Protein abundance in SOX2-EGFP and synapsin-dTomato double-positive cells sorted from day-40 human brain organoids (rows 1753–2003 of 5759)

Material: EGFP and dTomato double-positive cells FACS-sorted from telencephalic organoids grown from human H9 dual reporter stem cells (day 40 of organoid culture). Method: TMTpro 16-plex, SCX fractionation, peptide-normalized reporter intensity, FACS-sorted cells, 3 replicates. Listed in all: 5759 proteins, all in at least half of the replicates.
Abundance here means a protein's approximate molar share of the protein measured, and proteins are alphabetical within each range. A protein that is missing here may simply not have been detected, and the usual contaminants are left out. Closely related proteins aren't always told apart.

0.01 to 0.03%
  ABHD16A Phosphatidylserine lipase ABHD16A [O95870]
  ACBD6 Acyl-CoA-binding domain-containing protein 6 [Q9BR61]
  ACOT9 Acyl-coenzyme A thioesterase 9, mitochondrial [Q9Y305]
  ACOX1 Peroxisomal acyl-coenzyme A oxidase 1 [Q15067]
  ACSS2 Acetyl-coenzyme A synthetase, cytoplasmic [Q9NR19]
  ACTR10 Actin-related protein 10 [Q9NZ32]
  ADI1 Acireductone dioxygenase [Q9BV57]
  AFDN Afadin [P55196]
  AFG3L2 Mitochondrial inner membrane m-AAA protease component AFG3L2 [Q9Y4W6]
  AKAP12 A-kinase anchor protein 12 [Q02952]
  AKAP8 A-kinase anchor protein 8 [O43823]
  ALDH5A1 Succinate-semialdehyde dehydrogenase, mitochondrial [P51649]
  ANKFY1 Rabankyrin-5 [Q9P2R3]
  ANXA7 Annexin A7 [P20073]
  AP2A1 AP-2 complex subunit alpha-1 [O95782]
  AP2A2 AP-2 complex subunit alpha-2 [O94973]
  AP3D1 AP-3 complex subunit delta-1 [O14617]
  APIP Methylthioribulose-1-phosphate dehydratase [Q96GX9]
  ARFGAP2 ADP-ribosylation factor GTPase-activating protein 2 [Q8N6H7]
  ARHGAP1 Rho GTPase-activating protein 1 [Q07960]
  ARL2BP ADP-ribosylation factor-like protein 2-binding protein [Q9Y2Y0]
  ARMC1 Armadillo repeat-containing protein 1 [Q9NVT9]
  ARMCX3 Armadillo repeat-containing X-linked protein 3 [Q9UH62]
  BLVRB Flavin reductase (NADPH) [P30043]
  C11orf54 Ester hydrolase C11orf54 [Q9H0W9]
  C9orf78 Splicing factor C9orf78 [Q9NZ63]
  CA2 Carbonic anhydrase 2 [P00918]
  CADM4 Cell adhesion molecule 4 [Q8NFZ8]
  CAMLG Guided entry of tail-anchored proteins factor CAMLG [P49069]
  CBFB Core-binding factor subunit beta [Q13951]
  CCDC97 Coiled-coil domain-containing protein 97 [Q96F63]
  CDC42EP4 Cdc42 effector protein 4 [Q9H3Q1]
  CDK1 Cyclin-dependent kinase 1 [P06493]
  CDK5RAP3 CDK5 regulatory subunit-associated protein 3 [Q96JB5]
  CDS2 Phosphatidate cytidylyltransferase 2 [O95674]
  CELF3 CUGBP Elav-like family member 3 [Q5SZQ8]
  CHD3 Chromodomain-helicase-DNA-binding protein 3 [Q12873]
  CHMP6 Charged multivesicular body protein 6 [Q96FZ7]
  CISD2 CDGSH iron-sulfur domain-containing protein 2 [Q8N5K1]
  CKMT1A Creatine kinase U-type, mitochondrial [P12532]
  CLASP1 CLIP-associating protein 1 [Q7Z460]
  CLIP2 CAP-Gly domain-containing linker protein 2 [Q9UDT6]
  COMMD6 COMM domain-containing protein 6 [Q7Z4G1]
  COPG2 Coatomer subunit gamma-2 [Q9UBF2]
  COPS7B COP9 signalosome complex subunit 7b [Q9H9Q2]
  CRIPT Cysteine-rich PDZ-binding protein [Q9P021]
  CTNNA2 Catenin alpha-2 [P26232]
  CUL4B Cullin-4B [Q13620]
  CYHR1 Cysteine and histidine-rich protein 1 [Q6ZMK1]
  DACH1 Dachshund homolog 1 [Q9UI36]
  DAP3 Small ribosomal subunit protein mS29 [P51398]
  DBR1 Lariat debranching enzyme [Q9UK59]
  DHCR24 Delta(24)-sterol reductase [Q15392]
  DHX30 ATP-dependent RNA helicase DHX30 [Q7L2E3]
  DPP3 Dipeptidyl peptidase 3 [Q9NY33]
  EEA1 Early endosome antigen 1 [Q15075]
  EIF2AK2 Interferon-induced, double-stranded RNA-activated protein kinase [P19525]
  EMC2 ER membrane protein complex subunit 2 [Q15006]
  EML1 Echinoderm microtubule-associated protein-like 1 [O00423]
  EPN1 Epsin-1 [Q9Y6I3]
  ERLIN1 Erlin-1 [O75477]
  ETHE1 Persulfide dioxygenase ETHE1, mitochondrial [O95571]
  EVL Ena/VASP-like protein [Q9UI08]
  EXOC1 Exocyst complex component 1 [Q9NV70]
  EXOC7 Exocyst complex component 7 [Q9UPT5]
  EXOSC1 Exosome complex component CSL4 [Q9Y3B2]
  EXOSC4 Exosome complex component RRP41 [Q9NPD3]
  EXOSC7 Exosome complex component RRP42 [Q15024]
  EXOSC9 Exosome complex component RRP45 [Q06265]
  FAM118B Protein FAM118B [Q9BPY3]
  FIS1 Mitochondrial fission 1 protein [Q9Y3D6]
  FLOT2 Flotillin-2 [Q14254]
  GLB1 Beta-galactosidase [P16278]
  GM2A Ganglioside GM2 activator [P17900]
  GNG4 Guanine nucleotide-binding protein G(I)/G(S)/G(O) subunit gamma-4 [P50150]
  GNL1 Guanine nucleotide-binding protein-like 1 [P36915]
  GOLGA2 Golgin subfamily A member 2 [Q08379]
  GPD1L Glycerol-3-phosphate dehydrogenase 1-like protein [Q8N335]
  GPD2 Glycerol-3-phosphate dehydrogenase, mitochondrial [P43304]
  GSPT1 Eukaryotic peptide chain release factor GTP-binding subunit ERF3A [P15170]
  HCCS Holocytochrome c-type synthase [P53701]
  HM13 Signal peptide peptidase [Q8TCT9]
  HOOK3 Protein Hook homolog 3 [Q86VS8]
  HSPA4L Heat shock 70 kDa protein 4L [O95757]
  HUWE1 E3 ubiquitin-protein ligase HUWE1 [Q7Z6Z7]
  IDH3B Isocitrate dehydrogenase [NAD] subunit beta, mitochondrial [O43837]
  ISOC2 Isochorismatase domain-containing protein 2 [Q96AB3]
  ISY1 Pre-mRNA-splicing factor ISY1 homolog [Q9ULR0]
  KHDRBS2 KH domain-containing, RNA-binding, signal transduction-associated protein 2 [Q5VWX1]
  KIFBP KIF-binding protein [Q96EK5]
  KPNA2 Importin subunit alpha-1 [P52292]
  LAMB1 Laminin subunit beta-1 [P07942]
  LAMC1 Laminin subunit gamma-1 [P11047]
  LANCL2 LanC-like protein 2 [Q9NS86]
  LAP3 Cytosol aminopeptidase [P28838]
  LARP1 La-related protein 1 [Q6PKG0]
  LHX2 LIM/homeobox protein Lhx2 [P50458]
  LPCAT1 Lysophosphatidylcholine acyltransferase 1 [Q8NF37]
  LRCH2 Leucine-rich repeat and calponin homology domain-containing protein 2 [Q5VUJ6]
  LYRM7 Complex III assembly factor LYRM7 [Q5U5X0]
  LZTFL1 Leucine zipper transcription factor-like protein 1 [Q9NQ48]
  MAP1A Microtubule-associated protein 1A [P78559]
  MAP1S Microtubule-associated protein 1S [Q66K74]
  MAP2K4 Dual specificity mitogen-activated protein kinase kinase 4 [P45985]
  MAP2K6 Dual specificity mitogen-activated protein kinase kinase 6 [P52564]
  MCCC2 Methylcrotonoyl-CoA carboxylase beta chain, mitochondrial [Q9HCC0]
  MDP1 Magnesium-dependent phosphatase 1 [Q86V88]
  MED28 Mediator of RNA polymerase II transcription subunit 28 [Q9H204]
  MEPCE 7SK snRNA methylphosphate capping enzyme [Q7L2J0]
  METAP2 Methionine aminopeptidase 2 [P50579]
  MORC2 ATPase MORC2 [Q9Y6X9]
  MORF4L2 Mortality factor 4-like protein 2 [Q15014]
  MPI Mannose-6-phosphate isomerase [P34949]
  MRE11 Double-strand break repair protein MRE11 [P49959]
  MRPL15 Large ribosomal subunit protein uL15m [Q9P015]
  MRPL27 Large ribosomal subunit protein bL27m [Q9P0M9]
  MRPL40 Large ribosomal subunit protein mL40 [Q9NQ50]
  MRPL44 Large ribosomal subunit protein mL44 [Q9H9J2]
  MRPL47 Large ribosomal subunit protein uL29m [Q9HD33]
  MRPL50 Large ribosomal subunit protein mL50 [Q8N5N7]
  MRPL57 Large ribosomal subunit protein mL63 [Q9BQC6]
  MRPS11 Small ribosomal subunit protein uS11m [P82912]
  MRPS34 Small ribosomal subunit protein mS34 [P82930]
  MRPS7 Small ribosomal subunit protein uS7m [Q9Y2R9]
  MYO5A Unconventional myosin-Va [Q9Y4I1]
  NCK2 Cytoplasmic protein NCK2 [O43639]
  NFU1 NFU1 iron-sulfur cluster scaffold homolog, mitochondrial [Q9UMS0]
  NIF3L1 NIF3-like protein 1 [Q9GZT8]
  NIP7 60S ribosome subunit biogenesis protein NIP7 homolog [Q9Y221]
  NKIRAS2 NF-kappa-B inhibitor-interacting Ras-like protein 2 [Q9NYR9]
  NME4 Nucleoside diphosphate kinase, mitochondrial [O00746]
  NOC2L Nucleolar complex protein 2 homolog [Q9Y3T9]
  NOSIP Nitric oxide synthase-interacting protein [Q9Y314]
  NPLOC4 Nuclear protein localization protein 4 homolog [Q8TAT6]
  NT5C 5'(3')-deoxyribonucleotidase, cytosolic type [Q8TCD5]
  NUP153 Nuclear pore complex protein Nup153 [P49790]
  NUP155 Nuclear pore complex protein Nup155 [O75694]
  NUP88 Nuclear pore complex protein Nup88 [Q99567]
  NUP98 Nuclear pore complex protein Nup98-Nup96 [P52948]
  OSBPL8 Oxysterol-binding protein-related protein 8 [Q9BZF1]
  OXA1L Mitochondrial inner membrane protein OXA1L [Q15070]
  PAF1 RNA polymerase II-associated factor 1 homolog [Q8N7H5]
  PAX6 Paired box protein Pax-6 [P26367]
  PCID2 PCI domain-containing protein 2 [Q5JVF3]
  PDXK Pyridoxal kinase [O00764]
  PDXP Chronophin [Q96GD0]
  PFAS Phosphoribosylformylglycinamidine synthase [O15067]
  PGAP1 GPI inositol-deacylase [Q75T13]
  PGM3 Phosphoacetylglucosamine mutase [O95394]
  PHC2 Polyhomeotic-like protein 2 [Q8IXK0]
  PMPCB Mitochondrial-processing peptidase subunit beta [O75439]
  PNISR Arginine/serine-rich protein PNISR [Q8TF01]
  POLE3 DNA polymerase epsilon subunit 3 [Q9NRF9]
  POLR2C DNA-directed RNA polymerase II subunit RPB3 [P19387]
  POLR2H DNA-directed RNA polymerases I, II, and III subunit RPABC3 [P52434]
  PPA2 Inorganic pyrophosphatase 2, mitochondrial [Q9H2U2]
  PPCS Phosphopantothenate--cysteine ligase [Q9HAB8]
  PPID Peptidyl-prolyl cis-trans isomerase D [Q08752]
  PPIL2 RING-type E3 ubiquitin-protein ligase PPIL2 [Q13356]
  PPP1R10 Serine/threonine-protein phosphatase 1 regulatory subunit 10 [Q96QC0]
  PPP1R14B Protein phosphatase 1 regulatory subunit 14B [Q96C90]
  PRCP Lysosomal Pro-X carboxypeptidase [P42785]
  PRKACB cAMP-dependent protein kinase catalytic subunit beta [P22694]
  PRP4K Serine/threonine-protein kinase PRP4 homolog [Q13523]
  PSMF1 Proteasome inhibitor PI31 subunit [Q92530]
  PSMG3 Proteasome assembly chaperone 3 [Q9BT73]
  PTTG1IP Pituitary tumor-transforming gene 1 protein-interacting protein [P53801]
  PURB Transcriptional regulator protein Pur-beta [Q96QR8]
  QRICH1 Transcriptional regulator QRICH1 [Q2TAL8]
  RAB2B Ras-related protein Rab-2B [Q8WUD1]
  RAB3D Ras-related protein Rab-3D [O95716]
  RABAC1 Prenylated Rab acceptor protein 1 [Q9UI14]
  RABGAP1 Rab GTPase-activating protein 1 [Q9Y3P9]
  RALA Ras-related protein Ral-A [P11233]
  RBBP9 Serine hydrolase RBBP9 [O75884]
  RBM12B RNA-binding protein 12B [Q8IXT5]
  RBM28 RNA-binding protein 28 [Q9NW13]
  RCOR2 REST corepressor 2 [Q8IZ40]
  REEP1 Receptor expression-enhancing protein 1 [Q9H902]
  RMDN1 Regulator of microtubule dynamics protein 1 [Q96DB5]
  RNASEH2A Ribonuclease H2 subunit A [O75792]
  RNF20 E3 ubiquitin-protein ligase BRE1A [Q5VTR2]
  RRM1 Ribonucleoside-diphosphate reductase large subunit [P23921]
  RRP1B Ribosomal RNA processing protein 1 homolog B [Q14684]
  RSRC2 Arginine/serine-rich coiled-coil protein 2 [Q7L4I2]
  SACM1L Phosphatidylinositol-3-phosphatase SAC1 [Q9NTJ5]
  SAT2 Thialysine N-epsilon-acetyltransferase [Q96F10]
  SCAMP2 Secretory carrier-associated membrane protein 2 [O15127]
  SEC23A Protein transport protein Sec23A [Q15436]
  SENP3 Sentrin-specific protease 3 [Q9H4L4]
  SLC16A1 Monocarboxylate transporter 1 [P53985]
  SLC25A12 Electrogenic aspartate/glutamate antiporter SLC25A12, mitochondrial [O75746]
  SLC2A1 Solute carrier family 2, facilitated glucose transporter member 1 [P11166]
  SLC39A7 Zinc transporter SLC39A7 [Q92504]
  SMARCAD1 SWI/SNF-related matrix-associated actin-dependent regulator of chromatin subfamily A containing DEAD/H box 1 [Q9H4L7]
  SMCHD1 Structural maintenance of chromosomes flexible hinge domain-containing protein 1 [A6NHR9]
  SMIM12 Small integral membrane protein 12 [Q96EX1]
  SNF8 Vacuolar-sorting protein SNF8 [Q96H20]
  SP3 Transcription factor Sp3 [Q02447]
  SP4 Transcription factor Sp4 [Q02446]
  SRPRB Signal recognition particle receptor subunit beta [Q9Y5M8]
  SRRM2 Serine/arginine repetitive matrix protein 2 [Q9UQ35]
  SSR3 Translocon-associated protein subunit gamma [Q9UNL2]
  STAU1 Double-stranded RNA-binding protein Staufen homolog 1 [O95793]
  STEEP1 STING ER exit protein [Q9H5V9]
  STX12 Syntaxin-12 [Q86Y82]
  STX8 Syntaxin-8 [Q9UNK0]
  SUDS3 Sin3 histone deacetylase corepressor complex component SDS3 [Q9H7L9]
  SYN1 Synapsin-1 [P17600]
  TBC1D24 TBC1 domain family member 24 [Q9ULP9]
  TCEAL2 Transcription elongation factor A protein-like 2 [Q9H3H9]
  TDG G/T mismatch-specific thymine DNA glycosylase [Q13569]
  TEX10 Testis-expressed protein 10 [Q9NXF1]
  THOC2 THO complex subunit 2 [Q8NI27]
  TMA16 Translation machinery-associated protein 16 [Q96EY4]
  TMED8 Protein TMED8 [Q6PL24]
  TMEM33 Transmembrane protein 33 [P57088]
  TMOD3 Tropomodulin-3 [Q9NYL9]
  TMX3 Protein disulfide-isomerase TMX3 [Q96JJ7]
  TOLLIP Toll-interacting protein [Q9H0E2]
  TOMM5 Mitochondrial import receptor subunit TOM5 homolog [Q8N4H5]
  TRAPPC1 Trafficking protein particle complex subunit 1 [Q9Y5R8]
  TRAPPC6B Trafficking protein particle complex subunit 6B [Q86SZ2]
  TRIAP1 TP53-regulated inhibitor of apoptosis 1 [O43715]
  TRIM2 Tripartite motif-containing protein 2 [Q9C040]
  TRMT61A tRNA (adenine(58)-N(1))-methyltransferase catalytic subunit TRMT61A [Q96FX7]
  TSC22D1 TSC22 domain family protein 1 [Q15714]
  TSFM Elongation factor Ts, mitochondrial [P43897]
  TSPO Translocator protein [P30536]
  TST Thiosulfate sulfurtransferase [Q16762]
  TXLNG Gamma-taxilin [Q9NUQ3]
  UBA5 Ubiquitin-like modifier-activating enzyme 5 [Q9GZZ9]
  UBE2G1 Ubiquitin-conjugating enzyme E2 G1 [P62253]
  UBL4A Ubiquitin-like protein 4A [P11441]
  UQCC2 Ubiquinol-cytochrome c reductase complex assembly factor 2 [Q9BRT2]
  UTP11 Probable U3 small nucleolar RNA-associated protein 11 [Q9Y3A2]
  VEZF1 Vascular endothelial zinc finger 1 [Q14119]
  VPS25 Vacuolar protein-sorting-associated protein 25 [Q9BRG1]
  VPS28 Vacuolar protein sorting-associated protein 28 homolog [Q9UK41]
  VPS45 Vacuolar protein sorting-associated protein 45 [Q9NRW7]
  VPS72 Vacuolar protein sorting-associated protein 72 homolog [Q15906]
  WDR47 WD repeat-containing protein 47 [O94967]
  WTAP Pre-mRNA-splicing regulator WTAP [Q15007]
  XPA DNA repair protein complementing XP-A cells [P23025]
  XPO5 Exportin-5 [Q9HAV4]
  XPO7 Exportin-7 [Q9UIA9]
  ZC3H11A Zinc finger CCCH domain-containing protein 11A [O75152]
  ZC3H14 Zinc finger CCCH domain-containing protein 14 [Q6PJT7]
  ZCCHC17 Zinc finger CCHC domain-containing protein 17 [Q9NP64]
  ZMPSTE24 CAAX prenyl protease 1 homolog [O75844]
  ZNF462 Zinc finger protein 462 [Q96JM2]